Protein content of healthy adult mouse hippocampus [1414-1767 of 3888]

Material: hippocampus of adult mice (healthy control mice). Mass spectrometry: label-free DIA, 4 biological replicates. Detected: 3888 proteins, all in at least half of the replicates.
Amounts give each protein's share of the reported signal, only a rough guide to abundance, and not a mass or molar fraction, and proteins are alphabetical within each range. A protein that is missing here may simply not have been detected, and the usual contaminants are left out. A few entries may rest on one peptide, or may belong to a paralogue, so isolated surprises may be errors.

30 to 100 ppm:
Aarsd1 Alanyl-tRNA editing protein Aarsd1
Abcb7 Iron-sulfur clusters transporter ABCB7, mitochondrial
Abce1 ATP-binding cassette sub-family E member 1
Abi2 Abl interactor 2
Ablim2 Actin-binding LIM protein 2
Abracl Costars family protein ABRACL
Acadm Medium-chain specific acyl-CoA dehydrogenase, mitochondrial
Acadsb Short/branched chain specific acyl-CoA dehydrogenase, mitochondrial
Acadvl Very long-chain specific acyl-CoA dehydrogenase, mitochondrial
Acly ATP-citrate synthase
Acot11 Acyl-coenzyme A thioesterase 11
Acsl1 Long-chain-fatty-acid--CoA ligase 1
Acyp2 Acylphosphatase-2
Adam23 Disintegrin and metalloproteinase domain-containing protein 23
Adss1 Adenylosuccinate synthetase isozyme 1
Agap1 Arf-GAP with GTPase, ANK repeat and PH domain-containing protein 1
Agfg1 Arf-GAP domain and FG repeat-containing protein 1
Agpat1 1-acyl-sn-glycerol-3-phosphate acyltransferase alpha
Agpat3 1-acyl-sn-glycerol-3-phosphate acyltransferase gamma
Aip AH receptor-interacting protein
Ajm1 Apical junction component 1 homolog
Akap5 A-kinase anchor protein 5
Akr1e2 1,5-anhydro-D-fructose reductase
Alg2 Alpha-1,3/1,6-mannosyltransferase ALG2
Ank1 Ankyrin-1
Anxa11 Annexin A11
Ap3d1 AP-3 complex subunit delta-1
Ap3m2 AP-3 complex subunit mu-2
Aprt Adenine phosphoribosyltransferase
Aqp4 Aquaporin-4
Arcn1 Coatomer subunit delta
Arf6 ADP-ribosylation factor 6
Arhgap39 Rho GTPase-activating protein 39
Arhgap44 Rho GTPase-activating protein 44
Arhgef9 Rho guanine nucleotide exchange factor 9
Arl8b ADP-ribosylation factor-like protein 8B
Arpp19 cAMP-regulated phosphoprotein 19
Aspa Aspartoacylase
Atad1 Outer mitochondrial transmembrane helix translocase
Atg3 Ubiquitin-like-conjugating enzyme ATG3
Atox1 Copper transport protein ATOX1
Atp6v1g1 V-type proton ATPase subunit G 1
Bag6 Large proline-rich protein BAG6
Braf Serine/threonine-protein kinase B-raf
Brsk1 Serine/threonine-protein kinase BRSK1
C1qa Complement C1q subcomponent subunit A
Cab39 Calcium-binding protein 39
Cacna2d3 Voltage-dependent calcium channel subunit alpha-2/delta-3
Cacnb1 Voltage-dependent L-type calcium channel subunit beta-1
Camk4 Calcium/calmodulin-dependent protein kinase type IV
Capns1 Calpain small subunit 1
Capza1 F-actin-capping protein subunit alpha-1
Cask Peripheral plasma membrane protein CASK
Cbr4 3-oxoacyl-[acyl-carrier-protein] reductase
Ccar2 Cell cycle and apoptosis regulator protein 2
Ccdc177 Coiled-coil domain-containing protein 177
Ccsap Centriole, cilia and spindle-associated protein
Cdc37 Hsp90 co-chaperone Cdc37
Cdh13 Cadherin-13
Cdip1 Cell death-inducing p53-target protein 1
Cdipt CDP-diacylglycerol--inositol 3-phosphatidyltransferase
Chl1 Neural cell adhesion molecule L1-like protein
Clic4 Chloride intracellular channel protein 4
Clip2 CAP-Gly domain-containing linker protein 2
Clvs1 Clavesin-1
Cmpk2 UMP-CMP kinase 2, mitochondrial
Cmtm4 CKLF-like MARVEL transmembrane domain-containing protein 4
Cnn3 Calponin-3
Cntn2 Contactin-2
Comt Catechol O-methyltransferase
Copa Coatomer subunit alpha
Copb2 Coatomer subunit beta'
Cops5 COP9 signalosome complex subunit 5
Cops6 COP9 signalosome complex subunit 6
Cops7a COP9 signalosome complex subunit 7a
Copz1 Coatomer subunit zeta-1
Cpt1c Palmitoyl thioesterase CPT1C
Crbn Protein cereblon
Crip2 Cysteine-rich protein 2
Csde1 Cold shock domain-containing protein E1
Csnk2a2 Casein kinase II subunit alpha'
Ctnnd2 Catenin delta-2
Cul3 Cullin-3
Cyria CYFIP-related Rac1 interactor A
Dad1 Dolichyl-diphosphooligosaccharide--protein glycosyltransferase subunit DAD1
Dazap1 DAZ-associated protein 1
Dbt Lipoamide acyltransferase component of branched-chain alpha-keto acid dehydrogenase complex, mitochondrial
Dgkg Diacylglycerol kinase gamma
Dlgap1 Disks large-associated protein 1
Dlgap3 Disks large-associated protein 3
Dlgap4 Disks large-associated protein 4
Dnaja1 DnaJ homolog subfamily A member 1
Dnpep Aspartyl aminopeptidase
Dock4 Dedicator of cytokinesis protein 4
Echdc1 Ethylmalonyl-CoA decarboxylase
Eci1 Enoyl-CoA delta isomerase 1, mitochondrial
Eif3c Eukaryotic translation initiation factor 3 subunit C
Eif3f Eukaryotic translation initiation factor 3 subunit F
Eif4a3 Eukaryotic initiation factor 4A-III
Eif4g1 Eukaryotic translation initiation factor 4 gamma 1
Eipr1 EARP and GARP complex-interacting protein 1
Elavl2 ELAV-like protein 2
Elfn2 Protein phosphatase 1 regulatory subunit 29
Elmo2 Engulfment and cell motility protein 2
Entpd2 Ectonucleoside triphosphate diphosphohydrolase 2
Epn2 Epsin-2
Erlin2 Erlin-2
Exoc4 Exocyst complex component 4
Faah Fatty-acid amide hydrolase 1
Fabp7 Fatty acid-binding protein, brain
Fam162a Protein FAM162A
Farsa Phenylalanine--tRNA ligase alpha subunit
Fbxo2 F-box only protein 2
Fkbp4 Peptidyl-prolyl cis-trans isomerase FKBP4
Fubp1 Far upstream element-binding protein 1
Fyn Tyrosine-protein kinase Fyn
G3bp2 Ras GTPase-activating protein-binding protein 2
GABARAPL2 Gamma-aminobutyric acid receptor-associated protein-like 2
Gabbr1 Gamma-aminobutyric acid type B receptor subunit 1
Gabrb3 Gamma-aminobutyric acid receptor subunit beta-3
Gatd1 Glutamine amidotransferase-like class 1 domain-containing protein 1
Glrx3 Glutaredoxin-3
Gmpr GMP reductase 1
Gnai3 Guanine nucleotide-binding protein G(i) subunit alpha-3
Gpc1 Glypican-1
Gprc5b G-protein coupled receptor family C group 5 member B
Gpx1 Glutathione peroxidase 1
Grin2a Glutamate receptor ionotropic, NMDA 2A
Gripap1 GRIP1-associated protein 1
Gsk3a Glycogen synthase kinase-3 alpha
Gspt1 Eukaryotic peptide chain release factor GTP-binding subunit ERF3A
Gsr Glutathione reductase, mitochondrial
Gstz1 Maleylacetoacetate isomerase
Guk1 Guanylate kinase
H1-3 Histone H1.3
H2ac4/H2ac6/H2ac7/… Histone H2A type 1-B
Hacd3 Very-long-chain (3R)-3-hydroxyacyl-CoA dehydratase 3
Hapln4 Hyaluronan and proteoglycan link protein 4
Hgs Hepatocyte growth factor-regulated tyrosine kinase substrate
Hibch 3-hydroxyisobutyryl-CoA hydrolase, mitochondrial
Hid1 Protein HID1
Hnmt Histamine N-methyltransferase
Hnrnpdl Heterogeneous nuclear ribonucleoprotein D-like
Hsd17b4 Peroxisomal multifunctional enzyme type 2
Iba57 Iron-sulfur cluster assembly factor IBA57, mitochondrial
Impact Protein IMPACT
Ipo5 Importin-5
Ipo9 Importin-9
Irgq Immunity-related GTPase family Q protein
Isoc2a Isochorismatase domain-containing protein 2A
Jam3 Junctional adhesion molecule C
Jup Junction plakoglobin
Kars1 Lysine--tRNA ligase
Kcnq2 Potassium voltage-gated channel subfamily KQT member 2
Kctd16 BTB/POZ domain-containing protein KCTD16
Kgd4 Alpha-ketoglutarate dehydrogenase component 4
Kiaa0513 Uncharacterized protein KIAA0513
Klc1 Kinesin light chain 1
Kpna3 Importin subunit alpha-4
Lin7b Protein lin-7 homolog B
Lrrc47 Leucine-rich repeat-containing protein 47
Lrrc4b Leucine-rich repeat-containing protein 4B
Lrrc57 Leucine-rich repeat-containing protein 57
Lypla1 Acyl-protein thioesterase 1
Macrod1 ADP-ribose glycohydrolase MACROD1
Madd MAP kinase-activating death domain protein
Map1s Microtubule-associated protein 1S
Mapk10 Mitogen-activated protein kinase 10
Mark2 Serine/threonine-protein kinase MARK2
Mat2a S-adenosylmethionine synthase isoform type-2
Mdp1 Magnesium-dependent phosphatase 1
Me3 NADP-dependent malic enzyme, mitochondrial
Mfn2 Mitofusin-2
Mlf2 Myeloid leukemia factor 2
Mob4 MOB-like protein phocein
Mpp3 MAGUK p55 subfamily member 3
Mras Ras-related protein M-Ras
Mrpl12 Large ribosomal subunit protein bL12m
Msn Moesin
Mtfr1l Mitochondrial fission regulator 1-like
Mthfd1l Monofunctional C1-tetrahydrofolate synthase, mitochondrial
Mtmr1 Phosphatidylinositol-3-phosphate phosphatase MTMR1
Mtnd5 NADH-ubiquinone oxidoreductase chain 5
Mtx2 Metaxin-2
Myl6 Myosin light polypeptide 6
Nadk2 NAD kinase 2, mitochondrial
Nae1 NEDD8-activating enzyme E1 regulatory subunit
Nck2 Cytoplasmic protein NCK2
Ndrg3 Protein NDRG3
Ndrg4 Protein NDRG4
Ndufab1 Acyl carrier protein, mitochondrial
Nedd4l E3 ubiquitin-protein ligase NEDD4-like
Nedd8 Ubiquitin-like protein NEDD8
Nfu1 NFU1 iron-sulfur cluster scaffold homolog, mitochondrial
Nit1 Deaminated glutathione amidase
Nlgn1 Neuroligin-1
Nlgn2 Neuroligin-2
Nln Neurolysin, mitochondrial
Nme3 Nucleoside diphosphate kinase 3
Nmral1 NmrA-like family domain-containing protein 1
Nmt1 Glycylpeptide N-tetradecanoyltransferase 1
Nras GTPase NRas
Nrxn3 Neurexin-3
Nudc Nuclear migration protein nudC
Opa3 Optic atrophy 3 protein homolog
P2ry12 P2Y purinoceptor 12
Pafah1b3 Platelet-activating factor acetylhydrolase IB subunit alpha1
Pak2 Serine/threonine-protein kinase PAK 2
Pdap1 28 kDa heat- and acid-stable phosphoprotein
Pde1b Dual specificity calcium/calmodulin-dependent 3',5'-cyclic nucleotide phosphodiesterase 1B
Pde2a cGMP-dependent 3',5'-cyclic phosphodiesterase
Pfas Phosphoribosylformylglycinamidine synthase
Pfdn1 Prefoldin subunit 1
Phactr1 Phosphatase and actin regulator 1
Phrf1 PHD and RING finger domain-containing protein 1
Pi4ka Phosphatidylinositol 4-kinase alpha
Picalm Phosphatidylinositol-binding clathrin assembly protein
Pip4k2b Phosphatidylinositol 5-phosphate 4-kinase type-2 beta
Pip4k2c Phosphatidylinositol 5-phosphate 4-kinase type-2 gamma
Pip5k1c Phosphatidylinositol 4-phosphate 5-kinase type-1 gamma
Plch2 1-phosphatidylinositol 4,5-bisphosphate phosphodiesterase eta-2
Plcl2 Inactive phospholipase C-like protein 2
Plcxd3 PI-PLC X domain-containing protein 3
Plpbp Pyridoxal phosphate homeostasis protein
Plppr1 Phospholipid phosphatase-related protein type 1
Plxna1 Plexin-A1
Plxna4 Plexin-A4
Pnpo Pyridoxine-5'-phosphate oxidase
Ppp2r5c Serine/threonine-protein phosphatase 2A 56 kDa regulatory subunit gamma isoform
Ppt1 Palmitoyl-protein thioesterase 1
Prmt1 Protein arginine N-methyltransferase 1
Prrt3 Proline-rich transmembrane protein 3
Psmb8 Proteasome subunit beta type-8
PSMC4 26S proteasome regulatory subunit 6B
Psmc5 26S proteasome regulatory subunit 8
Psmd3 26S proteasome non-ATPase regulatory subunit 3
Psmd4 26S proteasome non-ATPase regulatory subunit 4
Psmd7 26S proteasome non-ATPase regulatory subunit 7
Psmd8 26S proteasome non-ATPase regulatory subunit 8
Ptn Pleiotrophin
Ptpra Receptor-type tyrosine-protein phosphatase alpha
Ptprf Receptor-type tyrosine-protein phosphatase F
Pycr3 Pyrroline-5-carboxylate reductase 3
Rab12 Ras-related protein Rab-12
Rab21 Ras-related protein Rab-21
Rab39b Ras-related protein Rab-39B
Rab3b Ras-related protein Rab-3B
Rab3gap2 Rab3 GTPase-activating protein non-catalytic subunit
Rab4b Ras-related protein Rab-4B
Rabif Guanine nucleotide exchange factor MSS4
Rabl6 Rab-like protein 6
Rac3 Ras-related C3 botulinum toxin substrate 3
Rap1gap Rap1 GTPase-activating protein 1
Rap1gap2 Rap1 GTPase-activating protein 2
Rap2c Ras-related protein Rap-2c
Rars1 Arginine--tRNA ligase, cytoplasmic
Rbfox2/Rbfox1 RNA binding protein fox-1 homolog 2
Rbm12 RNA-binding protein 12
Rbm14 RNA-binding protein 14
Rbmxl1 RNA binding motif protein, X-linked-like-1
Rbx1 E3 ubiquitin-protein ligase RBX1
Reep2 Receptor expression-enhancing protein 2
Relch RAB11-binding protein RELCH
Rims1 Regulating synaptic membrane exocytosis protein 1
Rnasek Ribonuclease kappa
Rnpep Aminopeptidase B
Rnps1 RNA-binding protein with serine-rich domain 1
Rpl17 Large ribosomal subunit protein uL22
Rpl19 Large ribosomal subunit protein eL19
Rpl23 Large ribosomal subunit protein uL14
Rpl23a Large ribosomal subunit protein uL23
Rpl27 Large ribosomal subunit protein eL27
Rpl39 Large ribosomal subunit protein eL39
Rpl7a Large ribosomal subunit protein eL8
Rps15 Small ribosomal subunit protein uS19
Rps27 Small ribosomal subunit protein eS27
Rps27l Small ribosomal subunit protein eS27-like
Rps29 Small ribosomal subunit protein uS14
Rtcb RNA-splicing ligase RtcB homolog
Ryr2 Ryanodine receptor 2
Safb Scaffold attachment factor B1
Sar1b Small COPII coat GTPase SAR1B
Scamp3 Secretory carrier-associated membrane protein 3
Sdhd Succinate dehydrogenase [ubiquinone] cytochrome b small subunit, mitochondrial
Sdr39u1 Epimerase family protein SDR39U1
Sec23a Protein transport protein Sec23A
Sec31a Protein transport protein Sec31A
Serbp1 SERPINE1 mRNA-binding protein 1
Serpina1b Alpha-1-antitrypsin 1-2
Serpinb1a Leukocyte elastase inhibitor A
Set Protein SET
Sh3bgrl2 SH3 domain-binding glutamic acid-rich-like protein 2
Shisa6 Protein shisa-6
Shisa7 Protein shisa-7
Slc25a25 Mitochondrial adenyl nucleotide antiporter SLC25A25
Slc30a3 Probable proton-coupled zinc antiporter SLC30A3
Slc7a14 Solute carrier family 7 member 14
Smap2 Stromal membrane-associated protein 2
Snph Syntaphilin
Snta1 Alpha-1-syntrophin
Sntb1 Beta-1-syntrophin
Sntb2 Beta-2-syntrophin
Snx27 Sorting nexin-27
Sorbs1 Sorbin and SH3 domain-containing protein 1
Sorbs2 Sorbin and SH3 domain-containing protein 2
Sord Sorbitol dehydrogenase
Sort1 Sortilin
Sri Sorcin
Stoml2 Stomatin-like protein 2, mitochondrial
Strn Striatin
Strn4 Striatin-4
Stub1 E3 ubiquitin-protein ligase CHIP
Sumo3 Small ubiquitin-related modifier 3
Surf4 Surfeit locus protein 4
Svip Small VCP/p97-interacting protein
Syt12 Synaptotagmin-12
Syt2 Synaptotagmin-2
Syt3 Synaptotagmin-3
Tars1 Threonine--tRNA ligase 1, cytoplasmic
Tbc1d24 TBC1 domain family member 24
Timm29 Mitochondrial import inner membrane translocase subunit Tim29
Timm50 Mitochondrial import inner membrane translocase subunit TIM50
Tmed10 Transmembrane emp24 domain-containing protein 10
Tmed9 Transmembrane emp24 domain-containing protein 9
Tmem30a Cell cycle control protein 50A
Tmem38a Trimeric intracellular cation channel type A
Tmem50b Transmembrane protein 50B
Tmpo Lamina-associated polypeptide 2, isoforms beta/delta/epsilon/gamma
Tmx2 Thioredoxin-related transmembrane protein 2
Tnpo2 Transportin-2
Tomm40 Mitochondrial import receptor subunit TOM40 homolog
Trap1 Heat shock protein 75 kDa, mitochondrial
Trappc3 Trafficking protein particle complex subunit 3
Trim2 Tripartite motif-containing protein 2
Tsg101 Tumor susceptibility gene 101 protein
Tsr2 Pre-rRNA-processing protein TSR2 homolog
Twf2 Twinfilin-2
Txnrd1 Thioredoxin reductase 1, cytoplasmic
Uba5 Ubiquitin-like modifier-activating enzyme 5
Ube2d2 Ubiquitin-conjugating enzyme E2 D2
Ube2o (E3-independent) E2 ubiquitin-conjugating enzyme UBE2O
Ube2z Ubiquitin-conjugating enzyme E2 Z
Ubr4 E3 ubiquitin-protein ligase UBR4
Ubxn6 UBX domain-containing protein 6
Ufd1 Ubiquitin recognition factor in ER-associated degradation protein 1
Ufm1 Ubiquitin-fold modifier 1
Vars1 Valine--tRNA ligase
Vcl Vinculin
Vcpip1 Deubiquitinating protein VCPIP1
Vps51 Vacuolar protein sorting-associated protein 51 homolog
Wdr47 WD repeat-containing protein 47
Wdr48 WD repeat-containing protein 48
Wipi2 WD repeat domain phosphoinositide-interacting protein 2
Yes1 Tyrosine-protein kinase Yes